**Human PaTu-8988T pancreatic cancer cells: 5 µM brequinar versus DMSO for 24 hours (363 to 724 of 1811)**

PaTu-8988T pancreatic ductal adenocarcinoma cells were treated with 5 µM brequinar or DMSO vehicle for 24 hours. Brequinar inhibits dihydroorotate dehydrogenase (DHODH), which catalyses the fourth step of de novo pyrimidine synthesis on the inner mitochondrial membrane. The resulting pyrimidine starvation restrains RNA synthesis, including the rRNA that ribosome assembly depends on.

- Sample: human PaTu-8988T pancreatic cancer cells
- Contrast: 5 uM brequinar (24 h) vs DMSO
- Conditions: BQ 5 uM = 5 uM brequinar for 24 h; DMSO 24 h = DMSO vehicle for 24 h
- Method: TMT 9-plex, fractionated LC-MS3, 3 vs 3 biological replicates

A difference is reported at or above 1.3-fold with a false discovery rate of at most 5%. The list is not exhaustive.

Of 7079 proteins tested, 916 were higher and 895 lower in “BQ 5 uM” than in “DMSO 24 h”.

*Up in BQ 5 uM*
- ZDHHC20  1.6-fold, 3/3 agree
- SCD  1.6-fold, 3/3 agree
- KIF22  1.6-fold, 3/3 agree
- TUB  1.6-fold, 3/3 agree
- TPRN  1.6-fold, 3/3 agree
- COX7A2  1.6-fold, 3/3 agree
- HSPA2  1.6-fold, 3/3 agree
- GNG5  1.6-fold, 3/3 agree
- SRF  1.6-fold, 3/3 agree
- ECH1  1.6-fold, 3/3 agree
- NIPSNAP3A  1.6-fold, 3/3 agree
- CLK3  1.6-fold, 3/3 agree
- TMEM120A  1.6-fold, 3/3 agree
- SLFN13  1.6-fold, 3/3 agree
- AK3  1.6-fold, 3/3 agree
- PLXNA1  1.6-fold, 3/3 agree
- ISCU  1.6-fold, 3/3 agree
- SREBF2  1.6-fold, 3/3 agree
- SMPDL3B  1.6-fold, 3/3 agree
- ME3  1.6-fold, 3/3 agree
- FAHD2A  1.6-fold, 3/3 agree
- MSRB2  1.6-fold, 3/3 agree
- ZDBF2  1.6-fold, 3/3 agree
- EHHADH  1.6-fold, 3/3 agree
- GDAP1  1.6-fold, 3/3 agree
- PDLIM2  1.6-fold, 3/3 agree
- GHITM  1.6-fold, 3/3 agree
- CDC42EP4  1.6-fold, 3/3 agree
- ITM2B  1.6-fold, 3/3 agree
- SPRY4  1.6-fold, 3/3 agree
- ARMC10  1.6-fold, 3/3 agree
- ZNF567  1.6-fold, 3/3 agree
- HMGCL  1.6-fold, 3/3 agree
- NRM  1.6-fold, 3/3 agree
- CHTF8  1.6-fold, 3/3 agree
- NAT14  1.6-fold, 3/3 agree
- GRN  1.6-fold, 3/3 agree
- HLA-E  1.6-fold, 3/3 agree
- MAN2B1  1.6-fold, 3/3 agree
- MELTF  1.6-fold, 3/3 agree
- RFLNB  1.6-fold, 3/3 agree
- GNAS  1.6-fold, 3/3 agree
- PTRH1  1.6-fold, 3/3 agree
- MKNK2  1.6-fold, 3/3 agree
- AKAP5  1.6-fold, 3/3 agree
- UQCRH  1.6-fold, 3/3 agree
- FUNDC2  1.6-fold, 3/3 agree
- GLIPR2  1.6-fold, 3/3 agree
- DTL  1.6-fold, 3/3 agree
- ATPAF2  1.6-fold, 3/3 agree
- COQ9  1.6-fold, 3/3 agree
- H6PD  1.6-fold, 3/3 agree
- SLC35B2  1.6-fold, 3/3 agree
- ZNF646  1.6-fold, 3/3 agree
- HMGN4  1.6-fold, 3/3 agree
- NUCB2  1.6-fold, 3/3 agree
- BDH1  1.6-fold, 3/3 agree
- PLCH1  1.6-fold, 3/3 agree
- SLC26A2  1.6-fold, 3/3 agree
- ETFB  1.6-fold, 3/3 agree
- HLA-B  1.6-fold, 3/3 agree
- FAM76B  1.6-fold, 3/3 agree
- CADM4  1.6-fold, 3/3 agree
- SDHC  1.6-fold, 3/3 agree
- CLSPN  1.6-fold, 3/3 agree
- FASTKD5  1.6-fold, 3/3 agree
- HTATSF1  1.6-fold, 3/3 agree
- ENDOG  1.6-fold, 3/3 agree
- FAR1  1.6-fold, 3/3 agree
- FLOT1  1.6-fold, 3/3 agree
- TPM2  1.6-fold, 3/3 agree
- CDIPT  1.6-fold, 3/3 agree
- EPB41L1  1.6-fold, 3/3 agree
- ZSCAN18  1.6-fold, 3/3 agree
- BLTP2  1.6-fold, 3/3 agree
- SOD2  1.6-fold, 3/3 agree
- UQCR10  1.6-fold, 3/3 agree
- TRIM4  1.6-fold, 3/3 agree
- CBX8  1.6-fold, 3/3 agree
- CLK1  1.6-fold, 3/3 agree
- NDUFS6  1.6-fold, 3/3 agree
- CIC  1.6-fold, 3/3 agree
- MYO19  1.6-fold, 3/3 agree
- MAP3K11  1.6-fold, 3/3 agree
- PLIN2  1.6-fold, 3/3 agree
- CNTNAP1  1.6-fold, 3/3 agree
- BCKDK  1.6-fold, 3/3 agree
- HLA-A  1.6-fold, 3/3 agree
- RTN4R  1.6-fold, 3/3 agree
- SETD6  1.5-fold, 3/3 agree
- GSTK1  1.5-fold, 3/3 agree
- SLCO4A1  1.5-fold, 3/3 agree
- MFSD5  1.5-fold, 3/3 agree
- TRIOBP  1.5-fold, 3/3 agree
- MACROD1  1.5-fold, 3/3 agree
- PHF1  1.5-fold, 3/3 agree
- ATP1B3  1.5-fold, 3/3 agree
- CPT2  1.5-fold, 3/3 agree
- CSRNP1  1.5-fold, 3/3 agree
- NIPSNAP1  1.5-fold, 3/3 agree
- MTARC2  1.5-fold, 3/3 agree
- DCAF15  1.5-fold, 3/3 agree
- MLEC  1.5-fold, 3/3 agree
- CNNM4  1.5-fold, 3/3 agree
- ANPEP  1.5-fold, 3/3 agree
- DNMT3A  1.5-fold, 3/3 agree
- RDH10  1.5-fold, 3/3 agree
- DECR2  1.5-fold, 3/3 agree
- TAPBP  1.5-fold, 3/3 agree
- ZBTB24  1.5-fold, 3/3 agree
- ALDH6A1  1.5-fold, 3/3 agree
- CISD3  1.5-fold, 3/3 agree
- NUB1  1.5-fold, 3/3 agree
- SDCBP  1.5-fold, 3/3 agree
- ABCB6  1.5-fold, 3/3 agree
- ING1  1.5-fold, 3/3 agree
- PRXL2A  1.5-fold, 3/3 agree
- BOLA3  1.5-fold, 3/3 agree
- LARP6  1.5-fold, 3/3 agree
- SQLE  1.5-fold, 3/3 agree
- DHRS11  1.5-fold, 3/3 agree
- TSPAN31  1.5-fold, 3/3 agree
- RAB5B  1.5-fold, 3/3 agree
- CHCHD7  1.5-fold, 3/3 agree
- HASPIN  1.5-fold, 3/3 agree
- FECH  1.5-fold, 3/3 agree
- ARSA  1.5-fold, 3/3 agree
- ACSF2  1.5-fold, 3/3 agree
- ETFA  1.5-fold, 3/3 agree
- PNKD  1.5-fold, 3/3 agree
- ATP1A1  1.5-fold, 3/3 agree
- HEXA  1.5-fold, 3/3 agree
- PTPN6  1.5-fold, 3/3 agree
- RHPN1  1.5-fold, 3/3 agree
- NDUFA4  1.5-fold, 3/3 agree
- TNFRSF10B  1.5-fold, 3/3 agree
- SLC25A11  1.5-fold, 3/3 agree
- HFE  1.5-fold, 3/3 agree
- GPAT4  1.5-fold, 3/3 agree
- LAMP1  1.5-fold, 3/3 agree
- CAV1  1.5-fold, 3/3 agree
- IVD  1.5-fold, 3/3 agree
- MBOAT7  1.5-fold, 3/3 agree
- MGST3  1.5-fold, 3/3 agree
- SCAF1  1.5-fold, 3/3 agree
- GCDH  1.5-fold, 3/3 agree
- LRCH4  1.5-fold, 3/3 agree
- ALDH2  1.5-fold, 3/3 agree
- LRRC41  1.5-fold, 3/3 agree
- CARD19  1.5-fold, 3/3 agree
- TNS1  1.5-fold, 3/3 agree
- C11orf68  1.5-fold, 3/3 agree
- MCCC2  1.5-fold, 3/3 agree
- CNP  1.5-fold, 3/3 agree
- SLC25A15  1.5-fold, 3/3 agree
- SLC37A4  1.5-fold, 3/3 agree
- ITPRIP  1.5-fold, 3/3 agree
- ALDH1A2  1.5-fold, 3/3 agree
- ATP6AP1  1.5-fold, 3/3 agree
- SPRYD4  1.5-fold, 3/3 agree
- RAB9B  1.5-fold, 3/3 agree
- NME3  1.5-fold, 3/3 agree
- CLPTM1L  1.5-fold, 3/3 agree
- ZNF574  1.5-fold, 3/3 agree
- NETO2  1.5-fold, 3/3 agree
- BRPF3  1.5-fold, 3/3 agree
- MT-ND2  1.5-fold, 3/3 agree
- SENP2  1.5-fold, 3/3 agree
- LRRC8A  1.5-fold, 3/3 agree
- ATP1A3  1.5-fold, 3/3 agree
- CYP51A1  1.5-fold, 3/3 agree
- PARS2  1.5-fold, 3/3 agree
- GPRIN1  1.5-fold, 3/3 agree
- SGSH  1.5-fold, 3/3 agree
- SPINT2  1.5-fold, 3/3 agree
- SS18L1  1.5-fold, 3/3 agree
- TDRKH  1.5-fold, 3/3 agree
- TSPAN4  1.5-fold, 3/3 agree
- CTBS  1.5-fold, 3/3 agree
- CUEDC2  1.5-fold, 3/3 agree
- ABCB8  1.5-fold, 3/3 agree

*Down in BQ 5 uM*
- IRF2BP2  1.8-fold, 3/3 agree
- CASC3  1.8-fold, 3/3 agree
- TOX4  1.8-fold, 3/3 agree
- RABGGTB  1.8-fold, 3/3 agree
- HMOX1  1.8-fold, 3/3 agree
- PSRC1  1.8-fold, 3/3 agree
- FAM111A  1.8-fold, 3/3 agree
- ARL13B  1.7-fold, 3/3 agree
- SPART  1.7-fold, 3/3 agree
- ATAD5  1.7-fold, 3/3 agree
- RPL7  1.7-fold, 3/3 agree
- ASB1  1.7-fold, 3/3 agree
- CDCA7L  1.7-fold, 3/3 agree
- FAT1  1.7-fold, 3/3 agree
- JMJD6  1.7-fold, 3/3 agree
- KIRREL1  1.7-fold, 3/3 agree
- NSUN6  1.7-fold, 3/3 agree
- TEPSIN  1.7-fold, 3/3 agree
- RPUSD4  1.7-fold, 3/3 agree
- ACBD6  1.7-fold, 3/3 agree
- KDM4A  1.7-fold, 3/3 agree
- ASNS  1.7-fold, 3/3 agree
- TFAP4  1.7-fold, 3/3 agree
- KATNIP  1.7-fold, 3/3 agree
- RPL15  1.7-fold, 3/3 agree
- BRIP1  1.7-fold, 3/3 agree
- NUFIP1  1.7-fold, 3/3 agree
- FNDC3B  1.7-fold, 3/3 agree
- F3  1.7-fold, 3/3 agree
- DUSP11  1.7-fold, 3/3 agree
- ANKRD17  1.7-fold, 3/3 agree
- LCMT2  1.7-fold, 3/3 agree
- NOM1  1.7-fold, 3/3 agree
- CCDC61  1.7-fold, 3/3 agree
- NOC4L  1.7-fold, 3/3 agree
- SPOP  1.7-fold, 3/3 agree
- RBL1  1.7-fold, 3/3 agree
- RBBP8  1.7-fold, 3/3 agree
- KIF15  1.7-fold, 3/3 agree
- CNOT8  1.7-fold, 3/3 agree
- LDLR  1.7-fold, 3/3 agree
- CDC7  1.7-fold, 3/3 agree
- RAPGEF6  1.7-fold, 3/3 agree
- RRP12  1.7-fold, 3/3 agree
- KIF20B  1.7-fold, 3/3 agree
- E2F4  1.7-fold, 3/3 agree
- CDC25C  1.7-fold, 3/3 agree
- ATAD2B  1.7-fold, 3/3 agree
- IMP3  1.7-fold, 3/3 agree
- YAE1  1.7-fold, 3/3 agree
- ASPM  1.7-fold, 3/3 agree
- BBX  1.7-fold, 3/3 agree
- DNAJB14  1.7-fold, 3/3 agree
- TENT2  1.7-fold, 3/3 agree
- RBPMS  1.7-fold, 3/3 agree
- CHD9  1.7-fold, 3/3 agree
- RPF2  1.7-fold, 3/3 agree
- KMT5A  1.7-fold, 3/3 agree
- OBI1  1.7-fold, 3/3 agree
- SBNO2  1.7-fold, 3/3 agree
- ASB3  1.7-fold, 3/3 agree
- PABPC1  1.7-fold, 3/3 agree
- CLOCK  1.7-fold, 3/3 agree
- NUDCD3  1.7-fold, 3/3 agree
- UCK2  1.7-fold, 3/3 agree
- RPL22L1  1.7-fold, 3/3 agree
- FOXP1  1.7-fold, 3/3 agree
- UTP14C  1.7-fold, 3/3 agree
- LIAS  1.7-fold, 3/3 agree
- MALT1  1.7-fold, 3/3 agree
- IMP4  1.7-fold, 3/3 agree
- PRIMPOL  1.6-fold, 3/3 agree
- RLIM  1.6-fold, 3/3 agree
- MRTFB  1.6-fold, 3/3 agree
- TTK  1.6-fold, 3/3 agree
- TTC31  1.6-fold, 3/3 agree
- TTLL5  1.6-fold, 3/3 agree
- RIN2  1.6-fold, 3/3 agree
- WRN  1.6-fold, 3/3 agree
- FRMD4A  1.6-fold, 3/3 agree
- CEP290  1.6-fold, 3/3 agree
- LONRF2  1.6-fold, 3/3 agree
- POC5  1.6-fold, 3/3 agree
- HAUS1  1.6-fold, 3/3 agree
- CHTOP  1.6-fold, 3/3 agree
- PLAUR  1.6-fold, 3/3 agree
- PROSER2  1.6-fold, 3/3 agree
- ASXL1  1.6-fold, 3/3 agree
- SRFBP1  1.6-fold, 3/3 agree
- ANKHD1  1.6-fold, 3/3 agree
- SMG9  1.6-fold, 3/3 agree
- EDRF1  1.6-fold, 3/3 agree
- ZFAND6  1.6-fold, 3/3 agree
- ARHGAP39  1.6-fold, 3/3 agree
- UBXN2B  1.6-fold, 3/3 agree
- PRKRIP1  1.6-fold, 3/3 agree
- DDX24  1.6-fold, 3/3 agree
- PUM1  1.6-fold, 3/3 agree
- CDC20  1.6-fold, 3/3 agree
- BTF3  1.6-fold, 3/3 agree
- NOB1  1.6-fold, 3/3 agree
- NHSL1  1.6-fold, 3/3 agree
- GYG1  1.6-fold, 3/3 agree
- AJUBA  1.6-fold, 3/3 agree
- ARID4B  1.6-fold, 3/3 agree
- CHEK1  1.6-fold, 3/3 agree
- HELLS  1.6-fold, 3/3 agree
- FOXO1  1.6-fold, 3/3 agree
- KLHL13  1.6-fold, 3/3 agree
- PHLPP2  1.6-fold, 3/3 agree
- STIL  1.6-fold, 3/3 agree
- EBAG9  1.6-fold, 3/3 agree
- PTPN14  1.6-fold, 3/3 agree
- PLK1  1.6-fold, 3/3 agree
- TYMS  1.6-fold, 3/3 agree
- DYNC2H1  1.6-fold, 3/3 agree
- MGA  1.6-fold, 3/3 agree
- PPP1R13L  1.6-fold, 3/3 agree
- RPS12  1.6-fold, 3/3 agree
- NEPRO  1.6-fold, 3/3 agree
- SIK2  1.6-fold, 3/3 agree
- RPL23A  1.6-fold, 3/3 agree
- PES1  1.6-fold, 3/3 agree
- PNMA1  1.6-fold, 3/3 agree
- BUB1  1.6-fold, 3/3 agree
- TNFRSF12A  1.6-fold, 3/3 agree
- ALKBH3  1.6-fold, 3/3 agree
- RPL8  1.6-fold, 3/3 agree
- SLC38A9  1.6-fold, 3/3 agree
- MPHOSPH10  1.6-fold, 3/3 agree
- ATXN7L3B  1.6-fold, 3/3 agree
- MTCL2  1.6-fold, 3/3 agree
- RPS29  1.6-fold, 3/3 agree
- EEF1A1  1.6-fold, 3/3 agree
- SPIRE1  1.6-fold, 3/3 agree
- APBB2  1.6-fold, 3/3 agree
- CEP89  1.6-fold, 3/3 agree
- NAV3  1.6-fold, 3/3 agree
- EPG5  1.6-fold, 3/3 agree
- UBR3  1.6-fold, 3/3 agree
- EBNA1BP2  1.6-fold, 3/3 agree
- YBX1  1.6-fold, 3/3 agree
- RAD51  1.6-fold, 3/3 agree
- EHBP1  1.6-fold, 3/3 agree
- MAP4K3  1.6-fold, 3/3 agree
- ADAT2  1.6-fold, 3/3 agree
- TRMT1L  1.6-fold, 3/3 agree
- TROAP  1.6-fold, 3/3 agree
- JMJD1C  1.6-fold, 3/3 agree
- ZCCHC7  1.6-fold, 3/3 agree
- ARHGAP18  1.6-fold, 3/3 agree
- RRP1  1.6-fold, 3/3 agree
- NDC80  1.6-fold, 3/3 agree
- AKIRIN2  1.5-fold, 3/3 agree
- ARMC5  1.5-fold, 3/3 agree
- CBS  1.5-fold, 3/3 agree
- OSMR  1.5-fold, 3/3 agree
- UBE2C  1.5-fold, 3/3 agree
- PAN3  1.5-fold, 3/3 agree
- RPS15A  1.5-fold, 3/3 agree
- IVNS1ABP  1.5-fold, 3/3 agree
- EVI5  1.5-fold, 3/3 agree
- PYROXD1  1.5-fold, 3/3 agree
- ASNSD1  1.5-fold, 3/3 agree
- DUS2  1.5-fold, 3/3 agree
- RPL14  1.5-fold, 3/3 agree
- CALCOCO2  1.5-fold, 3/3 agree
- TLE4  1.5-fold, 3/3 agree
- SKA3  1.5-fold, 3/3 agree
- STARD13  1.5-fold, 3/3 agree
- YBX3  1.5-fold, 3/3 agree
- CHMP7  1.5-fold, 3/3 agree
- GEN1  1.5-fold, 3/3 agree
- CEP350  1.5-fold, 3/3 agree
- TENT4B  1.5-fold, 3/3 agree
- LOXL2  1.5-fold, 3/3 agree
- FCHSD2  1.5-fold, 3/3 agree
- RPL35A  1.5-fold, 3/3 agree
- NSRP1  1.5-fold, 3/3 agree
- NSUN5  1.5-fold, 3/3 agree
- SEC23B  1.5-fold, 3/3 agree